== Tmem131, Transmembrane protein 131, Mus musculus ==

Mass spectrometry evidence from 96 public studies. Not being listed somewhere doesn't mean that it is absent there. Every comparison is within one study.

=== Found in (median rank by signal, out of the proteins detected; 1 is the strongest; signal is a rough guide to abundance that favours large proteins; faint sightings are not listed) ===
  NSC-34 cells — #1400 of 6300 (1 study)
  pluripotent stem cells — #2000 of 7000 (1 study)
  MIN6 cells — #2300 of 8300 (1 study)
  activated CD4+ T cells — #1800 of 4800 (1 study)
  colon — #3200 of 8800 (3 studies, 2700 to 3400)
  podocytes — #2900 of 7400 (1 study)
  Neuro-2a cells — #2900 of 7200 (2 studies, 2500 to 3300)
  N9 microglia — #2900 of 6300 (1 study)
  cortical astrocytes — #2900 of 6500 (1 study)
  E0771 cells — #3200 of 6000 (1 study)
  colon epithelium (Mus musculus with Citrobacter rodentium) — #3500 of 6300 (1 study)
  embryonic stem cells — #3400 of 5700 (11 studies, middle half 2600 to 4000)
  hepatoma cells — #4200 of 8600 (1 study)
  lung — #4400 of 9400 (2 studies)
  ML-1 cells — #3800 of 7000 (1 study)
  cortical GFP-negative cells — #3100 of 4700 (1 study)
  pancreas — #4000 of 7400 (2 studies, 3900 to 4000)
  Th17 cells — #3600 of 6000 (1 study)
  hippocampal neurons — #4200 of 8000 (1 study)
  MutuDC cells — #3800 of 6400 (1 study)
  colon epithelial cells — #4000 of 7300 (2 studies, 3400 to 4700)
  intestinal epithelial cells — #4100 of 7300 (1 study)
  embryonic fibroblasts — #3900 of 6600 (10 studies, middle half 3500 to 4400)
  pancreatic islets — #4000 of 7000 (2 studies, 3600 to 4400)
  kidney — #4300 of 7900 (3 studies, 3600 to 6600)
  hepatocytes — #4300 of 7700 (2 studies, 3500 to 5000)
  spermatogonia — #4200 of 7300 (1 study)
  hippocampus — #3900 of 6000 (1 study)
  cortical neurons — #4700 of 8600 (1 study)
  fibroblasts — #4600 of 7900 (1 study)
  testis — #5200 of 9500 (2 studies, 4600 to 5700)
  C2C12 cells — #4500 of 7200 (1 study)
  brown adipose tissue — #4700 of 7900 (1 study)
  IMG microglial cells — #4800 of 8100 (1 study)
  embryo head — #4700 of 7400 (1 study)
  NIH-3T3 cells — #4500 of 6800 (2 studies, 4500 to 4600)
  lymph node T cells — #4600 of 7000 (1 study)
  liver — #5000 of 7900 (9 studies, middle half 4600 to 5300)
  blood progenitor cells — #5200 of 8300 (1 study)
  spinal cord macrophages — #5300 of 8400 (1 study)
  bone marrow-derived macrophages — #5300 of 7800 (1 study)
  gonadal white adipocytes — #5200 of 7600 (1 study)
  CD8+ T cells — #5300 of 7700 (3 studies, 4500 to 5500)
  posterior presomitic mesoderm — #5400 of 7800 (1 study)
  anterior presomitic mesoderm — #5500 of 7800 (1 study)
  kidney glomerulus — #6000 of 8800 (1 study)
  brain — #7000 of 11000 (1 study)
  glomeruli — #6700 of 9700 (1 study)

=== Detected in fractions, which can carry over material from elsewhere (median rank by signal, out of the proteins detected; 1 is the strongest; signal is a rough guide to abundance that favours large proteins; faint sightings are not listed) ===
  pluripotent stem cells, chromatin — #710 of 5600 (1 study)

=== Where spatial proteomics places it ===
  endoplasmic reticulum and golgi apparatus — E14TG2a cells

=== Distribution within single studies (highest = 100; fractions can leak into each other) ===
  fractions of 4T1 cells: motile vesicles 100, blebbisomes 42, 2800 g pellet 23, large extracellular vesicles 12, down to small extracellular vesicles 7

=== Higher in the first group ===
  primary B cells from mouse lymph nodes; activated vs naive: 20x (n=3)
  B cells purified from lymph nodes of adult C57BL/6 mice; anti-CD40 (40 h) vs naive: quantified only in CD40 (n=3)
  B cells purified from lymph nodes of adult C57BL/6 mice; anti-CD40 + IL-4 (40 h) vs naive: quantified only in CD40 + IL-4 (n=3)
  B cells purified from lymph nodes of adult C57BL/6 mice; anti-IgM (40 h) vs naive: quantified only in IgM (n=3)
  B cells purified from lymph nodes of adult C57BL/6 mice; anti-IgM + anti-CD40 (40 h) vs naive: quantified only in IgM + CD40 (n=3); this study has 2 more such comparisons
  primary CD4+ T cells from mice transduced with an empty vector; CD3/CD28 activation for 24 h vs non-stimulated, empty vector: 1.5x (n=4)
  primary CD4+ T cells from mice transduced with an empty vector; CD3/CD28 activation for 48 h vs non-stimulated, empty vector: 2.2x (n=4)
  CD8+ T cells from wild-type mice; CD3/CD28 stimulation for 48 h vs not stimulated, Foxk1 knockout: 3x (n=4)
  EpCAM+ colonic epithelial cells sorted from distal colon of C57BL/6 mice; wild-type C. rodentium-attached cells (6 dpi) vs uninfected: 1.5x (n=3)
  EpCAM+ colonic epithelial cells sorted from distal colon of C57BL/6 mice; CRM12 C. rodentium-attached cells (6 dpi) vs uninfected: 1.5x (n=3)
  mouse embryonic fibroblasts and early iPSC colonies during reprogramming with Yamanaka factors; CYLD-deficient vs wild-type, day 3 of reprogramming: 1.6x (n=3)
  mouse E14Tg2a embryonic stem cells; serum/LIF steady state vs 2iL ground state: 2.2x (n=3)
  intestinal epithelial cells isolated from the colon of mice; wild-type Citrobacter rodentium infection vs uninfected: 1.6x (n=2)
  mouse embryonic fibroblast (MEF) cells; osmotic stress (sucrose 450 mosm/L, 24 h) vs control medium, both Bpgm knockdown: 3.1x (n=5)
  sorted male germ cells from mouse testis; zygotene vs leptotene spermatocytes: 1.7x (n=3)
  sorted male germ cells from mouse testis; early pachytene vs zygotene spermatocytes: 1.5x (n=3)

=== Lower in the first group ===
  primary B cells from mouse lymph nodes, activated in culture; rapamycin vs no rapamycin, both with anti-IgM + anti-CD40 + IL-4: 3.8x (n=3)
  primary B cells from mouse lymph nodes; MYCi361 vs untreated, both activated: 3x (n=3)
  mouse embryonic fibroblasts and early iPSC colonies during reprogramming with Yamanaka factors; day 3 vs day 0 of reprogramming, wild-type: 2.2x (n=3)
  mouse embryonic fibroblasts and early iPSC colonies during reprogramming with Yamanaka factors; day 3 vs day 0 of reprogramming, CYLD-deficient: 1.7x (n=3)
  mouse embryonic fibroblasts with non-phosphorylatable eIF2α (S51A, A/A); 200 nM halofuginone (5 h) vs untreated, in eIF2α A/A cells: 1.3x (n=2)
  mouse E14Tg2a embryonic stem cells; CHIR99021 only (PD0325901 withdrawn) for 3 days vs 2iL: quantified only in 2iL control (n=3)
  mouse oocytes and preimplantation embryos; late 2-cell embryo vs late 1-cell embryo: quantified only in late 1-cell (n=3)
  primary hepatocytes isolated from liver of adult male C57BL/6NTac mice and 2D-cultured vs liver of adult male C57BL/6NTac mice; 24 h 2D culture of primary hepatocytes vs whole liver: 2x (n=8)

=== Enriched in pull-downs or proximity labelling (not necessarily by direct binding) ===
  primary hippocampal neurons from wild-type neonatal mice cultured to DIV12, biotinylated by antibody-guided proximity labeling; anti-IgLON5 antibody-induced IgLON5 cluster proximity labeling vs control IgG labeling: 3.4x (n=4)

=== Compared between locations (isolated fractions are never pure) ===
  extracellular vesicles from mouse 4T1 breast cancer cells; MoVes vs small EVs: 17x higher (n=3)
  extracellular vesicles from mouse 4T1 breast cancer cells; MoVes vs large EVs: 6.3x higher (n=3)

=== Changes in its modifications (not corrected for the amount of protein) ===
  S1337 phosphorylation (O70472): mouse 3T3-L1 adipocytes differentiated in culture; dexamethasone vs untreated, both insulin-stimulated: 4.1x lower (n=4)
  S1337 phosphorylation (O70472): mouse Ba/F3 pro-B cells expressing JAK2; EPO vs untreated, wild-type JAK2: 5.2x lower (n=4)
  S1338 phosphorylation (O70472): 3T3-L1 adipocytes differentiated in culture from fibroblasts; insulin stimulation vs no insulin, both untreated: quantified only in control insulin (n=4)
  S1338 phosphorylation (O70472): mouse 3T3-L1 adipocytes differentiated in culture; dexamethasone vs untreated, both insulin-stimulated: 4.4x lower (n=4)
  S1338 phosphorylation (O70472): mouse Ba/F3 pro-B cells expressing JAK2; EPO vs untreated, wild-type JAK2: 3.6x lower (n=4)
  S1338 phosphorylation (O70472): mouse Ba/F3 pro-B cells expressing JAK2; ruxolitinib and EPO vs EPO alone, wild-type JAK2: 3.4x higher (n=4)
  S1338 phosphorylation (O70472): mouse Ba/F3 pro-B cells expressing JAK2 V617F; MEK inhibitor vs DMSO: quantified only in DMSO (n=4)
  S1341 phosphorylation (O70472): 3T3-L1 adipocytes differentiated in culture from fibroblasts; insulin stimulation vs no insulin, both untreated: quantified only in control insulin (n=4)
  S1341 phosphorylation (O70472): mouse 3T3-L1 adipocytes differentiated in culture; dexamethasone vs untreated, both insulin-stimulated: 2.4x lower (n=4)
  S1341 phosphorylation (O70472): mouse Ba/F3 pro-B cells expressing JAK2; EPO vs untreated, wild-type JAK2: 3.6x lower (n=4)
  S1341 phosphorylation (O70472): mouse Ba/F3 pro-B cells expressing JAK2; ruxolitinib and EPO vs EPO alone, wild-type JAK2: 3.3x higher (n=4)
  S1341 phosphorylation (O70472): mouse Ba/F3 pro-B cells expressing JAK2 V617F; MEK inhibitor vs DMSO: quantified only in DMSO (n=4)
  S1371 phosphorylation (O70472): mouse 3T3-L1 adipocytes differentiated in culture; dexamethasone vs untreated, both unstimulated: 1.8x lower (n=4)
  S1512 phosphorylation (UID112306): mouse IB10 embryonic stem cells; 1 Gy X-rays vs unirradiated, 4 h after irradiation: 1.6x higher (n=6)
  S1548 phosphorylation (O70472): mouse 3T3-L1 adipocytes differentiated in culture; chronic insulin vs untreated, both insulin-stimulated: 2.9x higher (n=4)
  S1548 phosphorylation (O70472): mouse Ba/F3 pro-B cells expressing JAK2; ruxolitinib and EPO vs EPO alone, wild-type JAK2: 1.6x higher (n=4)
  S1601 phosphorylation (O70472): mouse embryonic stem cells grown in SILAC medium; cisplatin (5 µM, 4 h) vs untreated: 8x lower (n=6)
  S1601 phosphorylation (O70472): Erk1-knockout, Erk2-null mouse embryonic stem cells expressing analogue-sensitive Erk2 Q103A and inducible cRAF-ErT2; 4OHT induction of cRAF-ErT2 (2 h) vs non-induced, both with DMSO: 1.8x higher (n=3)
  S1601 phosphorylation (O70472): Erk1-knockout, Erk2-null mouse embryonic stem cells expressing analogue-sensitive Erk2 Q103A and inducible cRAF-ErT2; 1-NM-PP1 vs DMSO pretreatment, both with 4OHT induction: 1.5x lower (n=3)
  S1645 phosphorylation (O70472): mouse 3T3-L1 adipocytes differentiated in culture; antimycin A vs untreated, both insulin-stimulated: 1.8x higher (n=4)
  S1645 phosphorylation (O70472): mouse 3T3-L1 adipocytes differentiated in culture; dexamethasone vs untreated, both unstimulated: 1.6x higher (n=4)
  S1645 phosphorylation (O70472): mouse 3T3-L1 adipocytes differentiated in culture; antimycin A vs untreated, both unstimulated: 1.9x higher (n=4)
  S1857 phosphorylation (O70472): Erk1-knockout, Erk2-null mouse embryonic stem cells expressing analogue-sensitive Erk2 Q103A and inducible cRAF-ErT2; 4OHT induction of cRAF-ErT2 (2 h) vs non-induced, both with DMSO: 2.6x higher (n=3)
  S1857 phosphorylation (O70472): Erk1-knockout, Erk2-null mouse embryonic stem cells expressing analogue-sensitive Erk2 Q103A and inducible cRAF-ErT2; 1-NM-PP1 vs DMSO pretreatment, both with 4OHT induction: 2.3x lower (n=3)
  T1334 phosphorylation (O70472): mouse 3T3-L1 adipocytes differentiated in culture; dexamethasone vs untreated, both unstimulated: 2.9x lower (n=4)
  T1334 phosphorylation (O70472): mouse 3T3-L1 adipocytes differentiated in culture; antimycin A vs untreated, both unstimulated: 3.8x lower (n=4)